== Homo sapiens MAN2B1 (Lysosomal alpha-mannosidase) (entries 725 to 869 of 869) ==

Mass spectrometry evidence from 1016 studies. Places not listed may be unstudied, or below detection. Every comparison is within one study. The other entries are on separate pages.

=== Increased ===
- human K562 cells with SNORD127 gene inactivated | PMA vs untreated, in SNORD127-inactivated cells | 2.1x (n=3)
- human K562 cells with SNORD91A gene inactivated | PMA vs untreated, in SNORD91A-inactivated cells | 2.5x (n=4)
- adjacent non-tumour kidney tissue from patients with chromophobe renal cell carcinoma | chromophobe renal cell carcinoma tumour vs adjacent healthy kidney tissue | quantified only in chRCC tumour (n=10)
- immortalized human KM155C25 skeletal muscle satellite cells | differentiation day 1 (24 h) vs proliferating myoblasts (day -1) | 1.3x (n=3)
- immortalized human KM155C25 skeletal muscle satellite cells | differentiation day 2 (48 h) vs proliferating myoblasts (day -1) | 1.5x (n=3)
- immortalized human KM155C25 skeletal muscle satellite cells | differentiation day 3 (72 h) vs proliferating myoblasts (day -1) | 1.4x (n=3)
- immortalized human KM155C25 skeletal muscle satellite cells | differentiation day 4 (96 h) vs proliferating myoblasts (day -1) | 1.4x (n=3)
- human LNCaP prostate cancer cells vs human RWPE-1 benign prostate epithelial cells | LNCaP prostate cancer cells vs benign RWPE-1 cells, both in MEM | 3.6x (n=3)
- human LNCaP cells grown in charcoal-stripped serum medium | 10 nM R1881 vs ethanol vehicle | 1.8x (n=3)
- human LUHMES cells differentiated towards neurons in culture | day 15 of differentiation vs day 0, wild type | 3.7x (n=3)
- membrane proteins from human lung adenocarcinoma cell lines | CL1-5 cell line vs CL1-0 cell line | 4.6x (n=3)
- monocyte-derived myeloid cells from healthy human blood donors vs monocytes from healthy human blood donors | M1 macrophages vs monocytes | 3.1x (n=3)
- monocyte-derived myeloid cells from healthy human blood donors vs monocytes from healthy human blood donors | M2 macrophages vs monocytes | 3.1x (n=3)
- human macrophages cultured on type I collagen | M2a vs M1 polarization, both in 2D culture | 3x (n=2)
- human MCF-7 breast cancer cells | FGF2 (24 h) vs control | 1.5x (n=3)
- human MCF-7 breast cancer cells FACS-sorted from 3D spheroids | co-culture with neural progenitor cells vs spheroids alone | 1.5x (n=4)
- human MCF7 breast cancer cells | STARD7 shRNA knockdown vs control shRNA | 1.5x (n=3)
- human MDA-MB-231 breast cancer cells | palbociclib (7 days) vs DMSO, in serum-containing medium | 1.5x (n=2)
- human MDA-MB-231 breast cancer cells | palbociclib (7 days) vs DMSO, serum-free medium for the last 24 h | 1.7x (n=3)
- WHO grade I meningioma tumour tissue from patients | formalin-fixed paraffin-embedded vs fresh frozen preservation | 1.8x (n=8)
- human MOLM-13 acute myeloid leukemia cells | 0.5 µM decitabine vs untreated | 1.7x (n=4)
- mitochondria isolated from COX4I1-knockout human MOLM-13 leukemia cells | wild-type COX4I1 cDNA vs empty vector | 1.4x (n=3)
- human MOLM-14 acute myeloid leukemia cells | 100 nM crenolanib vs DMSO control | 1.3x (n=3)
- primary human monocyte-derived macrophages differentiated in vitro from blood CD14+ monocytes | M2a (M-CSF, then IL-4 and IL-13) vs M1 (GM-CSF, then LPS and IFN-γ) | 4.7x (n=4)
- primary human monocyte-derived macrophages differentiated in vitro from blood CD14+ monocytes | M2c (M-CSF, then IL-10) vs M1 (GM-CSF, then LPS and IFN-γ) | 3x (n=4)
- primary human myotubes differentiated in culture from skeletal muscle myoblasts in serum-free medium | IGF1 supplementation vs none, day 10 of differentiation | 1.7x (n=4)
- primary human myotubes differentiated in culture from skeletal muscle myoblasts in serum-free medium | day 10 vs day 1 of differentiation, with IGF1 | 1.7x (n=4)
- 3D neural stem cell spheroids derived from human SBAD2 iPSCs by neural induction vs human SBAD2 induced pluripotent stem cells | day 21 neural stem cells vs day 0 iPSCs | 2.2x (n=5)
- human OMM2.5 uveal melanoma cells expressing Cas9 with a doxycycline-inducible CDS2 sgRNA | doxycycline-induced CDS2 knockout vs DMSO vehicle | 1.5x (n=3)
- human high-grade serous ovarian cancer cells | MEK inhibitor (72 h) vs DMSO | 2x (n=3)
- formalin-fixed paraffin-embedded pancreas tissue from people | acinar cell carcinoma vs normal | 2.3x (n=9)
- formalin-fixed paraffin-embedded pancreas tissue from people | pancreatoblastoma vs normal | 3.4x (n=9)
- human pancreatic ductal adenocarcinoma cells | sotorasib (5 days) vs DMSO | 1.6x (n=3)
- human PaTu-8902 pancreatic cancer cells | 500 nM brequinar (7 days) vs DMSO | 2x (n=3)
- human PaTu-8902 pancreatic cancer cells | 5 uM brequinar (7 days) vs DMSO | 2.6x (n=3)
- human PaTu-8988T pancreatic cancer cells | 5 uM brequinar (24 h) vs DMSO | 1.6x (n=3)
- human PC-3 prostate cancer cells | long-term zinc treatment vs untreated | 1.6x (n=3)
- human PC3 prostate cancer cells vs human RWPE-1 benign prostate epithelial cells | PC3 prostate cancer cells vs benign RWPE-1 cells, both in MEM | 3.1x (n=3)
- human ReNcell neural stem cells differentiated into neurons | day 3 vs day 0 of neuronal induction, 2D culture | 1.7x (n=2)
- human ReNcell neural stem cells differentiated into neurons | day 8 vs day 0 of neuronal induction, 2D culture | 2.1x (n=2)
- human ReNcell neural stem cells differentiated into neurons | day 18 vs day 0 of neuronal induction, 2D culture | 2.5x (n=2)
- human ReNcell neural stem cells differentiated into neurons | day 3 vs day 0 of neuronal induction, 3D culture | 2x (n=2); this study has 2 more such comparisons
- human RPE1 cells | RAB18 knockout vs wild type | 2.1x (n=3)
- human SH-SY5Y neuroblastoma cells | retinoic acid (7 days) vs vehicle | quantified only in RA 7 d (n=3)
- human SH-SY5Y neuroblastoma cells | differentiated vs undifferentiated, wild type | 2.5x (n=3)
- human SH-SY5Y neuroblastoma cells | heterozygous USP7 knockout vs wild type, undifferentiated | 1.7x (n=3)
- human SH-SY5Y neuroblastoma cells | FT671 vs DMSO, undifferentiated | 4x (n=3)
- human SH-SY5Y neuroblastoma cells | retinoic acid in 10% FBS for 6 days vs undifferentiated | 3.1x (n=3)
- human SH-SY5Y neuroblastoma cells | retinoic acid then retinoic acid plus TPA in 10% FBS for 6 days vs undifferentiated | 2.8x (n=3)
- human SH-SY5Y neuroblastoma cells | retinoic acid in 3% FBS for 6 days vs undifferentiated | 2.3x (n=3)
- human SH-SY5Y neuroblastoma cells | retinoic acid then retinoic acid plus TPA in 3% FBS for 6 days vs undifferentiated | 2.6x (n=3)
- human SH-SY5Y neuroblastoma cells | differentiation for 10 days vs undifferentiated, wild type | 2.6x (n=3)
- skin tape strips from adults with moderate-to-severe atopic dermatitis, abrocitinib arm | abrocitinib 4 weeks vs before treatment, lesional skin | 1.9x (n=11)
- patient-derived SU-DIPGXIII diffuse midline glioma cells | FB23-2 (8 µM, 24 h) vs DMSO | quantified only in FB23-2 (n=3)
- human THP-1 cells | Semliki Forest virus infection vs mock | 1.9x (n=4)
- PMA-differentiated human THP-1 macrophages vs human THP-1 cells | PMA-differentiated M0 macrophages vs undifferentiated THP-1 monocytes | 3.5x (n=3)
- human naive pluripotent stem cells differentiated in 2D culture toward trophectoderm | 2% DMSO vs N2B27 medium without DMSO | 2.1x
- human U251 glioblastoma cells under continuous temozolomide treatment | temozolomide for 6 days vs untreated | 2.4x (n=5)
- human U251 glioblastoma cells under continuous temozolomide treatment | temozolomide for 10 days vs untreated | 1.9x (n=5)
- human U251 glioblastoma cells under continuous temozolomide treatment | temozolomide for 13 days vs untreated | 1.6x (n=5)
- culture supernatant of human U937 cells | TNF plus Smac mimetic plus IDN-6556 (3 h) vs untreated | 7.8x (n=4)
- culture supernatant of human U937 cells | IDN-6556 added to TNF plus Smac mimetic (3 h) | 3.7x (n=4)
- urine of people in living kidney transplantation | recipients 4 weeks after transplantation vs donors before transplantation | 1.8x (n=23)
- human WaGa Merkel cell carcinoma cells | TA shRNA knockdown vs no knockdown, both with doxycycline for 9 days | 2.2x (n=3)
- human WaGa Merkel cell carcinoma cells | TA shRNA knockdown vs wild type (10 days) | 2.1x (n=3)
- human WERI-RB1 retinoblastoma cells | etoposide-resistant WERI-ETOR vs parental WERI-RB1 | 1.7x (n=5)
- human WI-38 fibroblast cells | aging vs control | 2.8x

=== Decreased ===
- human acute myeloid leukemia cells sorted by cell-cycle state | quiescent (G0) vs cycling (G1) | 1.5x (n=3)
- human acute myeloid leukaemia cells | TGS1 knockdown vs control shRNA | 1.5x (n=3)
- primary human brain microvascular endothelial cells grown in culture | 50 µM morphine (24 h) vs untreated | 1.6x (n=3)
- human C3A hepatocellular carcinoma cells | 3D culture vs 2D culture | 2.9x (n=3)
- colon tissue from colorectal cancer patients | colorectal cancer tumor vs adjacent normal tissue | 1.6x (n=45)
- human CRL-1620 brain cancer cells | Plasmax vs DMEM culture medium | 2x (n=3)
- human cultured cells | cysteine vs untreated | 1.6x (n=3)
- human HCT116 colorectal cancer cells | BRG1 knockout after 8 months vs early time point | 1.5x (n=2)
- mitochondria isolated from human HEK293 cells | YME1L siRNA vs control siRNA, in Tim8b knockout | 1.8x (n=3)
- human HEK293 Flp-In T-REx cells | ATP5MG-tFT vs ILE-Deg-tFT expression | 1.6x (n=4)
- lysosomes purified from human HEK293T cells | LYSET knockout vs wild type | 17x (n=3)
- immature hepatocytes (day 16 of differentiation) derived from human embryonic stem cells | HNF4A DNA-binding domain deletion vs wild type, at day 16 | 1.8x (n=4)
- human HL-60 cells | ATRA (10 µM, 72 h) vs no ATRA, wild type | 1.5x (n=2)
- human HMC3 microglial cells | Torin2 (24 h) vs DMSO | 2.4x (n=3)
- secretome (conditioned medium) of human Huh-7 cells | 5 uM alpha-amanitin (24 h) vs DMSO control | 1.7x (n=2)
- human iPSC-derived NGN2-induced glial-free excitatory neurons (igNeurons) differentiated from iPSCs | day 40 neurons vs undifferentiated iPSCs | 2.2x (n=3)
- human induced pluripotent stem cells 201B7 vs human dermal fibroblasts HDF1388 in culture | iPSC 201B7 vs parental dermal fibroblasts | 3.2x (n=3)
- human induced pluripotent stem cells differentiated into keratinocytes in culture | passage 0 vs day 17 of differentiation | 1.7x (n=5)
- human KOLF2.1J iPSCs differentiated into neurons in culture | day 28 of neuronal differentiation vs undifferentiated iPSCs | 1.7x (n=5)
- lysosomes isolated by Lyso-IP from human K562 CRISPRi cells (total lysosomal extract) | ATP6V1E1 knockdown vs non-targeting control | 3x (n=3)
- human MCF7 breast cancer cells | miR-200c knockout vs wild type, both treated with 5 µM doxorubicin for 6 h | 1.6x (n=3)
- human MCF-7 breast cancer cells | human plasma-like medium vs conventional DMEM, both in 2D culture | 1.6x (n=4)
- human MDA-MB-231 breast cancer cells | Melbourne Medium vs conventional DMEM, both in 2D culture | 1.6x (n=4)
- human MDA-MB-231BR breast cancer cells | Plasmax vs DMEM culture medium | quantified only in DMEM (n=3)
- in vitro polarized macrophages derived from blood monocytes of healthy donors | M1 polarization (LPS + IFN-gamma) vs M2 polarization (IL-4 + IL-13) | 1.5x (n=3)
- human PSN1 pancreatic cancer cells | JNJ-64619178 plus indisulam (96 h) vs DMSO | 1.6x (n=8)
- human induced pluripotent stem cell-derived retinal pigment epithelium monolayers | 12 h after enzymatic dissociation vs undissociated monolayer | 1.3x (n=3)
- human induced pluripotent stem cell-derived retinal pigment epithelium monolayers | 48 h after enzymatic dissociation vs undissociated monolayer | 1.8x (n=3)
- human RPE1 cells arrested in G1 with palbociclib | enlarged cells vs contact-inhibited cells, both in palbociclib for 6 days | 1.4x (n=3)
- human RWPE-1 benign prostate epithelial cells | KSFM vs MEM culture medium in RWPE-1 cells | 1.5x (n=3)
- in vitro differentiated human SGBS adipocytes | 10 µM TCBPA vs DMSO (8 days) | 1.5x (n=4)
- human SK-N-SH neuroblastoma cells | West Nile virus infection vs mock | 2.9x (n=3)
- sonicate fluid from arthroplasty components removed at revision surgery from people | periprosthetic joint infection vs non-infectious arthroplasty failure | 2x (n=24)
- sputum of adults and adolescents | primary ciliary dyskinesia vs cystic fibrosis before therapy | 2.2x (n=29)
- serum-free conditioned medium from PMA-differentiated human THP-1 macrophages | M1 polarisation (IFN-γ and LPS) vs unpolarised M0 | 2.1x (n=3)
- human U-2 OS osteosarcoma cells | CPSF6 knockdown vs non-silencing control, both at 37 °C | 2x (n=4)
- human U-2 OS osteosarcoma cells | CPSF6 knockdown vs non-silencing control, both at 39 °C | 2x (n=4)
- human UM-Chor1 chordoma cells expressing Cas9 | TBXT-inhibiting DARPin D4 vs control DARPin E3_5, both with non-targeting sgRNA | 2x (n=3)
- human UM-Chor1 chordoma cells expressing Cas9 | TBXT-inhibiting DARPin D4 vs control DARPin E3_5, both with IGFBP3 knockout | 2x (n=3)

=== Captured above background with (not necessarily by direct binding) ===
- anti-HA Lyso-IP from human ARPE19 cells | TMEM192-HA Lyso-IP of wild type cells vs cells without HA tag | quantified only in wild type (n=4)
- co-immunoprecipitates from transfected human cells | IL-23alpha co-IP vs empty vector, both UV-irradiated | quantified only in IL-23alpha wt UV (n=3)
- neutravidin pull-downs of clicked probe-labeled proteins from human epithelial cancer cells | x-alk-TA probe with UV vs without UV | quantified only in x-alk-TA UV (n=4)
- lysosome immunoprecipitates (LysoIP, HA-tagged) from patient-derived glioblastoma stem-like cells vs FLAG-tag control immunoprecipitates from patient-derived glioblastoma stem-like cells | HA lysosome IP vs FLAG control IP, both DMSO-treated | quantified only in HA DMSO (n=4)
- lysosome immunoprecipitates (LysoIP, HA-tagged) from patient-derived glioblastoma stem-like cells vs FLAG-tag control immunoprecipitates from patient-derived glioblastoma stem-like cells | HA lysosome IP vs FLAG control IP, both mepazine-treated | quantified only in HA mepazine (n=4)
- GlcNAz click-chemistry pull-downs from human HEK293T cells | GlcNAz labeling vs no GlcNAz | 14x (n=3)
- lysosome immunoprecipitations from human 293T cells expressing tagged TMEM192 | TMEM192-3xHA vs TMEM192-2xFLAG IP, in parental cells | 10000x (n=4)
- lysosome immunoprecipitations from human 293T cells expressing tagged TMEM192 | TMEM192-3xHA vs TMEM192-2xFLAG IP, in TECPR2 mutant cells | 5700x (n=4)
- anti-myc pull-downs from human HEK293T cells | EMC1-myc (Bpa variants) pull-down vs empty vector control | 3.5x (n=4)
- anti-galectin-9 immunoprecipitates from human monocyte-derived dendritic cells vs anti-IgG isotype control immunoprecipitates from human monocyte-derived dendritic cells | galectin-9 IP vs isotype IgG IP | 2.7x (n=3)
- streptavidin pull-downs from patient-derived glioblastoma culture U3047MG | endocytosed biotinylated capture vs control capture, hypoxia | quantified only in Endocytosed hypoxia (n=3)
- streptavidin pull-downs from patient-derived glioblastoma culture U3017MG | endocytosed biotinylated capture vs control capture, hypoxia | quantified only in Endocytosed hypoxia (n=3)
- primary high-grade serous ovarian cancer cells derived from patient ascites and cultured ex vivo | 3D spheres enriched for cancer stem cells vs adherent 2D culture | 2.9x (n=10)

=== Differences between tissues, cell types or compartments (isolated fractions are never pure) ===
- Homo sapiens A549 cells | late vs early endosomes, infected without amphotericin B | 5.4x higher (n=3)
- Homo sapiens | primary adipocytes vs stromal vascular fraction | 4.6x lower (n=7)
- Homo sapiens | blood outgrowth endothelial cells vs umbilical vein endothelial cells, both untreated | 1.9x higher (n=3)
- Homo sapiens CD4+ T cells | nucleus vs cytosol, resting cells | 2.6x lower (n=3)
- Homo sapiens CD4+ T cells | membrane/organelle fraction vs cytosol, resting cells | 1.4x lower (n=3)
- conditioned medium of human DiFi colorectal cancer cells | exomeres vs extracellular vesicle pellet, 2D culture | quantified only in Exomere 2D (n=3)
- conditioned medium of human DiFi colorectal cancer cells | supermeres vs extracellular vesicle pellet, 2D culture | quantified only in Supermere 2D (n=3)
- conditioned medium of human DiFi colorectal cancer cells | exomeres vs extracellular vesicle pellet, 3D culture | 6x higher (n=3)
- conditioned medium of human DiFi colorectal cancer cells | supermeres vs extracellular vesicle pellet, 3D culture | 2.8x higher (n=3)
- Homo sapiens | embryonic stem cells vs foreskin fibroblasts | 1.9x lower (n=3)
- Homo sapiens | fibroblasts vs iPSCs | 1.9x higher (n=3)
- Homo sapiens HEK293F cells | nuclear fraction vs cytoplasmic fraction | quantified only in cytoplasm input (n=4)
- human HEK293T cells expressing cleavable epitope-tagged REEP5 | microsomes vs cell lysate | 1.5x higher (n=3)
- human HEK293T cells expressing cleavable epitope-tagged SEC61b | microsomes vs cell lysate | 1.6x higher (n=3)
- Homo sapiens | HLE cells vs PH5CH hepatocytes | 3.1x lower (n=3)
- Homo sapiens | HT-29 cells vs iPSCs | 2.2x lower (n=3)
- Homo sapiens iPSC-derived cortical neurons | neurites vs somata, wild-type ZNF804A | 1.8x lower (n=5)
- Homo sapiens | KURAMOCHI vs NIHOVCAR3 cells | 1.7x higher (n=6)
- Homo sapiens | MCF-7 vs HEK293 cells | 2.5x lower (n=3)
- extracellular vesicles from human MDA-MB-231 breast cancer cells | MoVes vs small EVs | 2.2x higher (n=3)
- human neural stem cells | nucleus vs whole cell input | 2.7x lower (n=4)
- human neural stem cells | nucleus vs cytosol | 3x lower (n=4)
- Homo sapiens | stroma vs tumor epithelium | 1.7x higher (n=15)
- Homo sapiens | RKO cells vs iPSCs | 1.7x lower (n=3)
- Homo sapiens | SCC-25 cells vs HSC-6 cells | 2.7x lower (n=3)
- Homo sapiens | fibroblast-like synoviocytes vs mesenchymal stromal cells | 2.6x higher (n=5)